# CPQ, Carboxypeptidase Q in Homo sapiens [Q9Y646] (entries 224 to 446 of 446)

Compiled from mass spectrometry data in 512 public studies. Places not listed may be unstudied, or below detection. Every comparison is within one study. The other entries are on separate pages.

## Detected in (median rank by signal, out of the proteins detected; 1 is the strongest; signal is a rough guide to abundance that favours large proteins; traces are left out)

  ovarian carcinoma — #2800 of 4400 (1 study)
  HFFF2 cells (Homo sapiens with Human betaherpesvirus 5) — #3600 of 6800 (1 study)
  giant cell tumor of bone cells — #3600 of 7000 (1 study)
  kidney organoids — #2800 of 4200 (1 study)
  hippocampus — #2800 of 4100 (2 studies, 2700 to 2900)
  BT-474 cells — #3000 of 4800 (1 study)
  Ewing sarcoma cells — #3700 of 7300 (1 study)
  AML cells — #3500 of 6300 (2 studies, 3000 to 4000)
  bone marrow mesenchymal stem cells — #3300 of 5500 (2 studies, 2400 to 4200)
  Huh7 cells — #4300 of 9000 (4 studies, 3700 to 5000)
  THP-1 cells — #3600 of 6200 (3 studies, 3400 to 3700)
  pancreatic duct-like organoids — #2900 of 4200 (1 study)
  RH36 cells — #2900 of 4300 (1 study)
  aortic smooth muscle cells — #3300 of 5300 (1 study)
  bile duct — #3100 of 4600 (1 study)
  foreskin fibroblasts — #3500 of 5700 (2 studies, 1700 to 5300)
  lung tumor — #3200 of 4700 (1 study)
  K562 cells — #4100 of 7600 (8 studies, middle half 4000 to 4400)
  hepatic stellate cells — #3800 of 6400 (1 study)
  umbilical vein endothelial cells — #3600 of 5900 (3 studies, 3100 to 4500)
  2-cell embryo — #3700 of 6100 (1 study)
  brain endothelial cells — #4400 of 8500 (1 study)
  CD4+CCR6+ T cells — #3400 of 5000 (1 study)
  pleura — #3600 of 5500 (1 study)
  HEL92.1.7 cells — #3700 of 5800 (1 study)
  hTERT RPE-1 cells — #4200 of 7800 (2 studies, 4200 to 4300)
  HEK293 cells — #4700 of 9500 (2 studies, 3800 to 5600)
  vertebra bone marrow — #3500 of 5400 (1 study)
  cardiac organoids — #3900 of 6600 (1 study)
  BT-549 cells — #3700 of 5900 (2 studies, 3100 to 4300)
  peripheral blood AML blasts — #3600 of 5500 (1 study)
  osteoblasts — #4100 of 7100 (1 study)
  PC-3 cells — #4700 of 9000 (1 study)
  MDA-MB-231 cells — #4200 of 7000 (1 study)
  germinal vesicle oocytes — #3900 of 6000 (1 study)
  MRC-5 cells — #3900 of 5900 (1 study)
  LNCaP cells — #4800 of 8800 (1 study)
  BJ-5ta cells — #4100 of 6400 (1 study)
  H460 cells — #4200 of 6500 (1 study)
  UT-7 cells — #4000 of 5900 (1 study)
  fibroblasts (Homo sapiens with Murine respirovirus) — #4500 of 7300 (1 study)
  1321N1 cells — #5500 of 11000 (1 study)
  colon goblet cells — #4400 of 6800 (1 study)
  pericytes (Homo sapiens with Human immunodeficiency virus 1 with Severe acute respiratory syndrome coronavirus 2) — #4300 of 6500 (1 study)
  U251 cells — #4400 of 6600 (2 studies, 3600 to 5300)
  pericytes (Homo sapiens with Severe acute respiratory syndrome coronavirus 2) — #4400 of 6500 (1 study)
  LPS141 cells — #4400 of 6600 (1 study)
  A2780 cells — #4800 of 7600 (2 studies, 4700 to 4800)
  SK-MEL-2 cells — #5000 of 8000 (1 study)
  OV231 cells — #4800 of 7200 (1 study)
  induced neurons — #4900 of 7600 (1 study)
  skin organoid epidermis — #4800 of 7100 (1 study)
  GSC456 glioblastoma stem cells — #4900 of 7000 (1 study)
  JJN-3 cells — #5400 of 8400 (1 study)
  renal proximal tubular epithelial cells — #5100 of 7500 (1 study)
  renal proximal tubular epithelial cells (Homo sapiens with BK polyomavirus) — #5200 of 7500 (1 study)
  HT-1080 cells — #5700 of 8900 (1 study)
  SEM cells — #5600 of 8100 (1 study)
  LS180 cells — #6500 of 11000 (1 study)
  U2OS cells — #6000 of 8700 (1 study)
  head and neck squamous cell carcinoma tumor — #6200 of 9200 (1 study)
  NCI-H660 cells — #6400 of 9500 (1 study)

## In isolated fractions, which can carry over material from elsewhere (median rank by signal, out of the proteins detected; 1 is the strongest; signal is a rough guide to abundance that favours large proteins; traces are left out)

  IMR-90 cells, lysosomes — #240 of 1300 (1 study)
  urine, extracellular vesicles — #370 of 2800 (2 studies, 330 to 410)
  cerebrospinal fluid, depleted of abundant proteins — #290 of 1400 (2 studies, 170 to 410)
  cerebrospinal fluid, bead-enriched fraction — #300 of 1500 (1 study)
  mesenchymal stromal cells, extracellular vesicles — #410 of 2200 (1 study)
  blood plasma, depleted of abundant proteins — #350 of 1600 (3 studies, 270 to 360)
  cerebrospinal fluid, extracellular vesicles — #320 of 1300 (1 study)
  adipocytes, culture medium — #370 of 1600 (1 study)
  HBEC34-KT cells, culture medium — #690 of 5000 (1 study)
  adipose-derived mesenchymal stromal cells, culture medium — #640 of 3700 (2 studies, 230 to 1100)
  Caco-2 cells, culture medium — #520 of 2200 (1 study)
  myotubes, culture medium — #560 of 2500 (1 study)
  stem cells from human exfoliated deciduous teeth, culture medium — #520 of 2100 (1 study)
  engineered vascular tissue, soluble extract — #1000 of 8100 (1 study)
  bone marrow mesenchymal stromal cells, culture medium — #560 of 1900 (1 study)
  engineered vascular tissue, ECM-enriched extract (guanidine) — #1200 of 7800 (1 study)
  K562 cells, lysosomes — #810 of 3700 (1 study)
  retinal pigment epithelium, mitochondria-enriched fraction — #930 of 4100 (1 study)
  K562 cells, mitochondria insoluble fraction — #760 of 2700 (1 study)
  retina, lysis buffer extract — #1300 of 4400 (1 study)
  fibroblasts, organelles — #1800 of 6700 (1 study)
  fibroblasts, organelles (Homo sapiens with Murine respirovirus) — #1800 of 6700 (1 study)
  metastatic melanoma tissue, extracellular vesicles — #1800 of 6000 (1 study)
  angular gyrus, sarkosyl-insoluble fraction — #2200 of 7500 (1 study)

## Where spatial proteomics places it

  lysosome — MRC-5 cells, fibroblasts, HFFF2 cells, U2OS cells

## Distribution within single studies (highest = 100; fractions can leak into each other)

  thyroid cancer cells 100, biliary tract cancer cell lines 94, central nervous system cancer cell lines 79, skin cancer cell lines 77, down to pleura cancer cell lines 9
  HCC1569 cells 100, BT-549 cells 14, HCC1937 cells 11, LCC2 cells 10, down to SK-BR-3 cells 8
  MDA-MB-157 cells 100, HCC1143 cells 80, HCC38 cells 61, T47D cells 59, down to BT-20 cells 24
  HCC1599 cells 100, MDA-MB-231 cells 22, SUM185PE cells 21, BT-549 cells 19, down to MDA-MB-468 cells 14
  hepatocytes 100, hepatic stellate cells 21, Kupffer cells 16, liver sinusoidal endothelial cells 1
  MOLM-13 cells 100, SET-2 cells 62, MM1 cells 61, HEL92.1.7 cells 39, down to NB4 cells 7
  SK-MEL-3 cells 100, SK-MEL-1 cells 92, RPMI-7951 cells 91, G-361 cells 88, down to A375 cells 10
  MOLT-13 cells 100, CCRF-CEM cells 92, P12-ICHIKAWA cells 82, PF-382 cells 80, down to A3 cells 9
  TT cells 100, KYSE-270 cells 1, SU.86.86 cells 1
  2102Ep cells 100, foreskin fibroblasts 5
  iPSC-derived endothelial cells 100, HUVEC 26, induced pluripotent stem cells 6
  HepG2 cells 100, SNU-182 cells 59, Huh7 cells 51, HuH-6 cells 40, down to HLE cells 3
  cancer-associated fibroblasts culture medium 100, colorectal cancer cell lines culture medium 20, lung cancer cell lines culture medium 17, pancreatic cancer cell lines culture medium 17
  HepG2 cells 100, SNU-182 cells 59, Huh7 cells 51, Huh-6 cells 40, down to HLE cells 3
  MOLM-16 cells 100, K562 cells 43, NOMO-1 cells 19

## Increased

  6 Gy irradiation (48 h) vs untreated, in PBRM1 knockout cells — human 1BR3-hTERT immortalized fibroblasts — 1.5x (n=2)
  osteogenic induction for 14 days vs growth medium (day 0), mock control cells — human ASC/TERT1 adipose-derived mesenchymal stem cells carrying an empty vector — 1.6x (n=3)
  hESC-macrophage engraftment vs no macrophages, day 14 — engineered cardiac microtissues from human embryonic stem cell-derived cardiomyocytes and fibroblasts — 1.7x (n=9)
  wild-type anastellin (30 µM, 24 h) vs untreated — conditioned basal media from primary human coronary artery smooth muscle cells — 1.7x (n=3)
  30 days of differentiation vs undifferentiated stem cells — human neocortex-derived neuroepithelial stem cell cultures — 9.9x (n=3)
  60 days of differentiation vs undifferentiated stem cells — human neocortex-derived neuroepithelial stem cell cultures — 11x (n=3)
  90 days of differentiation vs undifferentiated stem cells — human neocortex-derived neuroepithelial stem cell cultures — 13x (n=3)
  120 days of differentiation vs undifferentiated stem cells — human neocortex-derived neuroepithelial stem cell cultures — 15x (n=2)
  embryoid body differentiation vs undifferentiated stem cells — embryoid bodies differentiated from human H9 embryonic stem cells vs human H9 embryonic stem cells — 1.5x (n=3)
  embryoid body differentiation vs undifferentiated stem cells — embryoid bodies differentiated from human HS980 embryonic stem cells vs human HS980 embryonic stem cells — 1.6x (n=3)
  cerebral amyloid angiopathy vs non-demented controls (Braak 0-3) — frontal cortex tissue homogenates from human donors — 1.7x (n=5)
  YRDC knockdown vs control knockdown, both in high threonine medium — human GSC456 glioblastoma stem cells — 2.4x (n=4)
  gefitinib-resistant HCC827/GR vs parental HCC827 — human HCC827 lung adenocarcinoma cells — quantified only in GR resistant (n=3)
  COX6B1 knockout vs wild type — human HEK293 cells — 2x (n=3)
  SDHA knockout vs control — human HEK293 cells — 2.3x (n=3)
  14 days on 2D polystyrene vs day 0 — CD34-positive hematopoietic stem cells from mobilized peripheral blood of healthy donors, expanded in vitro — 2.7x (n=4)
  14 days on 3D PDMS scaffolds vs day 0 — CD34-positive hematopoietic stem cells from mobilized peripheral blood of healthy donors, expanded in vitro — 3.8x (n=4)
  PNPLA3-I148M vs wild-type PNPLA3 — human Hep3B hepatoma cells with endogenous PNPLA3 (HiBiT-tagged) — 1.5x (n=8)
  PNPLA3-I148M vs wild-type PNPLA3, both treated with oleic acid for 16 h — human Hep3B hepatoma cells with endogenous PNPLA3 (HiBiT-tagged) — 1.6x (n=8)
  ADAM15 siRNA knockdown vs non-targeting control siRNA — serum-free conditioned medium of human HTB94 chondrosarcoma cells — 1.9x (n=3)
  replicative senescent vs proliferative — NP-40-soluble fraction of human IMR90 lung fibroblasts — 1.9x (n=4)
  replicative senescent vs proliferative, both ATP-supplemented — NP-40-soluble fraction of human IMR90 lung fibroblasts — 1.9x (n=4)
  replicative senescent vs proliferative — total lysate of human IMR90 lung fibroblasts — 1.5x (n=4)
  Inflachromene (5 days) vs untreated — proliferative early-passage human IMR90 lung fibroblasts — 1.8x (n=3)
  serum starvation (0.01% FBS, 1 day) vs complete medium — proliferative early-passage human IMR90 lung fibroblasts — 2.8x (n=3)
  replicative senescence vs proliferative cells — human IMR90 lung fibroblasts — 1.6x (n=4)
  induced hepatocytes vs iPSCs, both control — induced hepatocytes differentiated from human iPSCs in culture vs human induced pluripotent stem cells — quantified only in iHep control (n=5)
  Ngn2-induced neurons (18 days) vs hiPSCs — human hiPSC-derived Ngn2-induced neurons vs human hiPSCs — 4.4x (n=2)
  day 1 vs day 0 of neuronal differentiation — H9 human embryonic stem cells differentiating into induced neurons by NGN2 induction — 1.7x (n=2)
  day 2 vs day 0 of neuronal differentiation — H9 human embryonic stem cells differentiating into induced neurons by NGN2 induction — 2.7x (n=2)
  day 4 vs day 0 of neuronal differentiation — H9 human embryonic stem cells differentiating into induced neurons by NGN2 induction — 3.3x (n=2)
  day 6 vs day 0 of neuronal differentiation — H9 human embryonic stem cells differentiating into induced neurons by NGN2 induction — 3.4x (n=2); this study has 3 more such comparisons
  day 60 vs day 5 of maturation, wild type — human iPSC-derived cardiomyocytes — 100x (n=3)
  day 60 vs day 5 of maturation, cTnC D65A mutant — human iPSC-derived cardiomyocytes — quantified only in D65A day 60 flat (n=3)
  iPSC-derived endothelial cells (day 21) vs undifferentiated iPSCs — human iPSC-derived endothelial cells vs human induced pluripotent stem cells — 16x (n=3)
  day 17 of differentiation vs day 0 — human induced pluripotent stem cells differentiated into keratinocytes in culture — 2.1x (n=5)
  day 9 of differentiation vs day 0 iPSCs — human Ff-I01 iPSCs differentiated into hepatocyte-like cells in 2D culture — 2.3x (n=3)
  day 11 of differentiation vs day 0 iPSCs — human Ff-I01 iPSCs differentiated into hepatocyte-like cells in 2D culture — 4.1x (n=3)
  day 13 of differentiation vs day 0 iPSCs — human Ff-I01 iPSCs differentiated into hepatocyte-like cells in 2D culture — 12x (n=3)
  day 17 of differentiation vs day 0 iPSCs — human Ff-I01 iPSCs differentiated into hepatocyte-like cells in 2D culture — 36x (n=2)
  day 21 of differentiation vs day 0 iPSCs — human Ff-I01 iPSCs differentiated into hepatocyte-like cells in 2D culture — 15x (n=3)
  differentiation day 2 (48 h) vs proliferating myoblasts (day -1) — immortalized human KM155C25 skeletal muscle satellite cells — 1.5x (n=3)
  differentiation day 3 (72 h) vs proliferating myoblasts (day -1) — immortalized human KM155C25 skeletal muscle satellite cells — 1.5x (n=3)
  differentiation day 4 (96 h) vs proliferating myoblasts (day -1) — immortalized human KM155C25 skeletal muscle satellite cells — 1.7x (n=3)
  LNCaP prostate cancer cells vs benign RWPE-1 cells, both in MEM — human LNCaP prostate cancer cells vs human RWPE-1 benign prostate epithelial cells — quantified only in LNCaP (n=3)
  STARD7 shRNA knockdown vs control shRNA — human MCF7 breast cancer cells — 2.5x (n=3)
  palbociclib (7 days) vs DMSO — serum-free culture medium of human MDA-MB-231 breast cancer cells — 1.4x (n=3)
  M2c (M-CSF, then IL-10) vs M1 (GM-CSF, then LPS and IFN-γ) — primary human monocyte-derived macrophages differentiated in vitro from blood CD14+ monocytes — 4.2x (n=4)
  CAF-induced MDSC vs immature dendritic cells — monocyte-derived myeloid cells from healthy human blood donors — 1.7x (n=3)
  day 10 vs day 1 of differentiation, without IGF1 — primary human myotubes differentiated in culture from skeletal muscle myoblasts in serum-free medium — 2.1x (n=4)
  day 10 vs day 1 of differentiation, with IGF1 — primary human myotubes differentiated in culture from skeletal muscle myoblasts in serum-free medium — 2.6x (n=4)
  DOT1L inhibitor plus EZH2 inhibitor vs DMSO — human OCI-Ly18 diffuse large B cell lymphoma cells — quantified only in Combination (n=4)
  DOT1L inhibitor plus EZH2 inhibitor vs DMSO — human OCI-Ly8 diffuse large B cell lymphoma cells — quantified only in Combination (n=4)
  RMC-7977 (168 h) vs DMSO — human PANC-1 pancreatic cancer cells — 2.1x (n=3)
  acinar cell carcinoma vs normal — formalin-fixed paraffin-embedded pancreas tissue from people — 2.6x (n=9)
  PC3 prostate cancer cells vs benign RWPE-1 cells, both in MEM — human PC3 prostate cancer cells vs human RWPE-1 benign prostate epithelial cells — quantified only in PC3 (n=3)
  STAU1 knockdown vs control — human RD embryonal rhabdomyosarcoma cells — quantified only in STAU1 knockdown (n=3)
  day 18 vs day 0 of neuronal induction, 2D culture — human ReNcell neural stem cells differentiated into neurons — 3.3x (n=2)
  day 3 vs day 0 of neuronal induction, 3D culture — human ReNcell neural stem cells differentiated into neurons — 1.9x (n=2)
  day 8 vs day 0 of neuronal induction, 3D culture — human ReNcell neural stem cells differentiated into neurons — 2.8x (n=2)
  day 18 vs day 0 of neuronal induction, 3D culture — human ReNcell neural stem cells differentiated into neurons — 3.3x (n=2)
  palbociclib 6 days vs 2 days — human RPE1 cells arrested in G1 with palbociclib — 1.6x (n=3)
  3D culture vs 2D culture — human SK-HEP-1 hepatocellular carcinoma cells — 1.7x (n=4)
  abrocitinib 4 weeks vs before treatment, lesional skin — skin tape strips from adults with moderate-to-severe atopic dermatitis, abrocitinib arm — 3x (n=11)
  CDS2 knockout vs control sgRNA — human SK-MEL-2 melanoma cells — 1.7x (n=4)
  early-onset Alzheimer's disease vs age-matched cognitively unimpaired younger controls — post-mortem middle temporal lobe grey matter from human donors — 2.2x (n=11)
  PMA-differentiated M0 macrophages vs undifferentiated THP-1 monocytes — PMA-differentiated human THP-1 macrophages vs human THP-1 cells — 2.6x (n=3)
  10 µM L41 (72 h) vs untreated — human U251 glioblastoma cells — 1.5x (n=3)
  temozolomide for 6 days vs untreated — human U251 glioblastoma cells under continuous temozolomide treatment — 1.6x (n=5)
  aging vs control — human WI-38 fibroblast cells — 3.1x

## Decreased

  adrenocortical tumour vs normal adrenal tissue — adrenal gland tissue from children — 1.6x (n=32)
  SARS-CoV-2 infection vs mock — primary human brain astrocytes cultured from healthy cortical tissue — 1.4x (n=3)
  after surgery vs before surgery in gastric carcinoma patients — low molecular weight protein fraction of human serum — 1.6x (n=13)
  first postoperative day vs before surgery — serum of patients undergoing elective major surgery — 1.6x (n=20)
  adipogenic differentiation (14 days) vs undifferentiated — human bone marrow-derived mesenchymal stromal cells expanded in culture — 2.8x (n=5)
  triple-negative breast tumor vs matched adjacent non-tumor tissue — surgically resected breast tissue from patients with triple-negative breast cancer — 1.6x (n=9)
  colon tumour vs non-tumour mucosa — extracellular vesicles isolated from the interstitium of human colon tissue — 2.3x (n=10)
  primary colorectal cancer tumour vs normal colon tissue — formalin-fixed paraffin-embedded tissue from colorectal cancer patients — 1.7x (n=16)
  colorectal cancer tumor vs adjacent normal tissue — colon tissue from colorectal cancer patients — 2x (n=45)
  colorectal adenocarcinoma vs matched benign colonic mucosa — colorectal adenocarcinoma tissue of colorectal cancer patients vs colonic mucosa of colorectal cancer patients — 2x (n=15)
  rosiglitazone vs solvent control — adipocytes differentiated in culture from stromal vascular fraction cells of human subcutaneous adipose tissue — 1.7x (n=7)
  neoplastic parenchyma vs histologically healthy acinar parenchyma — microdissected parenchymal regions of pancreas from pancreatic ductal adenocarcinoma patients — 1.8x (n=9)
  HNF4A DNA-binding domain deletion vs wild type, at day 16 — immature hepatocytes (day 16 of differentiation) derived from human embryonic stem cells — 3.7x (n=4)
  PRMT6 knockout vs none, both in JMJD5 knockout cells — human HepG2 cells — 1.5x (n=3)
  dengue virus 2 infection vs mock, in empty-vector control cells — human Huh7.5 hepatoma cells transduced with lentivirus — 1.8x (n=5)
  iPSC 201B7 vs parental dermal fibroblasts — human induced pluripotent stem cells 201B7 vs human dermal fibroblasts HDF1388 in culture — 86x (n=3)
  aneurysm tissue without thrombus vs control aorta — infrarenal abdominal aorta tissue from human adults — 3.3x (n=5)
  lesional vs non-lesional skin of psoriasis patients — laser-microdissected inner epidermis (excluding stratum corneum) of human skin biopsies — 2.1x (n=8)
  lesional psoriasis skin vs healthy control skin — laser-microdissected inner epidermis (excluding stratum corneum) of human skin biopsies — 3.1x (n=8)
  CDS2 knockout vs control sgRNA — human K562 leukemia cells — 1.9x (n=4)
  ATP6V1E1 knockdown vs non-targeting control — lysosomes isolated by Lyso-IP from human K562 CRISPRi cells (total lysosomal extract) — 2.8x (n=3)
  lymphocyte-rich hepatocellular carcinoma vs adjacent normal tissue — formalin-fixed paraffin-embedded liver tissue from patients with hepatocellular carcinoma — 1.8x (n=13)
  large cell neuroendocrine carcinoma vs adenocarcinoma — early-stage non-small cell lung cancer tumours — 1.3x (n=10)
  IGF1 supplementation vs none, day 3 of differentiation — primary human myotubes differentiated in culture from skeletal muscle myoblasts in serum-free medium — 2.2x (n=4)
  pancreatic ductal adenocarcinoma vs normal — formalin-fixed paraffin-embedded pancreas tissue from people — 2.7x (n=9)
  doxycycline-induced EWSR1-FLI1 knockdown vs untreated — human POE Ewing sarcoma cells with doxycycline-inducible EWSR1-FLI1 shRNA — 1.5x (n=3)
  signet ring carcinoma cells vs non-cancerous epithelial cells — laser-microdissected cells from formalin-fixed prostate tissue of a patient with signet ring cell carcinoma — 2.8x (n=3)
  48 h after enzymatic dissociation vs undissociated monolayer — human induced pluripotent stem cell-derived retinal pigment epithelium monolayers — 1.6x (n=3)
  palbociclib alone (enlarged) vs palbociclib plus Torin1 for 6 days — human RPE1 cells arrested in G1 with palbociclib — 1.6x (n=3)
  enlarged cells vs contact-inhibited cells, both in palbociclib for 6 days — human RPE1 cells arrested in G1 with palbociclib — 3.4x (n=3)
  2 days after wounding vs 1 day after wounding — full-thickness skin biopsies from leg wounds of healthy older adults — 2.2x (n=14)
  7 days after wounding vs 1 day after wounding — full-thickness skin biopsies from leg wounds of healthy older adults — 2.4x (n=14)
  temozolomide for 21 days vs untreated — human U251 glioblastoma cells under continuous temozolomide treatment — 1.8x (n=5)
  CKD stage 5 vs CKD stage 1 — urine of adult people — 2.7x (n=9)

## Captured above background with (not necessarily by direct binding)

  CD9-TurboID vs cytosolic TurboID, 30 min biotin — streptavidin pull-downs of biotinylated proteins from CD9-knockout human A549 lung epithelial cells — 6.5x (n=3)
  CD9-TurboID vs cytosolic TurboID, 60 min biotin — streptavidin pull-downs of biotinylated proteins from CD9-knockout human A549 lung epithelial cells — 3.3x (n=3)
  CD9-TurboID vs cytosolic TurboID, 240 min biotin — streptavidin pull-downs of biotinylated proteins from CD9-knockout human A549 lung epithelial cells — 5.3x (n=3)
  TMEM192-3xHA vs TMEM192-2xFLAG IP, in parental cells — lysosome immunoprecipitations from human 293T cells expressing tagged TMEM192 — quantified only in PAR HA LysoIP (n=4)
  FOXA2-BioID vs GFP-BioID — streptavidin pull-downs of BioID fusions from human NCI-H660 cells — quantified only in FOXA2 bait (n=3)
  3D spheres enriched for cancer stem cells vs adherent 2D culture — primary high-grade serous ovarian cancer cells derived from patient ascites and cultured ex vivo — 5.3x (n=10)

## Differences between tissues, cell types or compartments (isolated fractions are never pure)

  embryonal carcinoma cells vs foreskin fibroblasts — Homo sapiens — 21x higher (n=3)
  late vs early endosomes, infected without amphotericin B — Homo sapiens A549 cells — 3.6x higher (n=3)
  extracellular vesicles vs neat plasma — Homo sapiens blood plasma — 2.8x lower (n=2, technical repeats)
  immune-enriched vs tumor-enriched cellular neighborhood — archival FFPE triple-negative breast cancer tissue, laser-microdissected cellular neighborhoods — 2.6x higher (n=4)
  CAF secretome vs colorectal cancer cell secretome — Homo sapiens culture medium — 3.2x higher (n=9)
  hepatic stellate cells vs hepatocytes — Homo sapiens — 4.5x lower (n=3)
  HepG2 cells vs PH5CH hepatocytes — Homo sapiens — 8.9x higher (n=3)
  liver sinusoidal endothelial cells vs hepatocytes — Homo sapiens — 53x lower (n=3)
  islets vs exocrine tissue, non-pregnant — Homo sapiens — 2.5x higher (n=6)
  fibroblast-like synoviocytes vs mesenchymal stromal cells — Homo sapiens — 2.3x higher (n=5)
  whole adipose tissue vs stromal vascular fraction — Homo sapiens — 1.6x lower (n=7)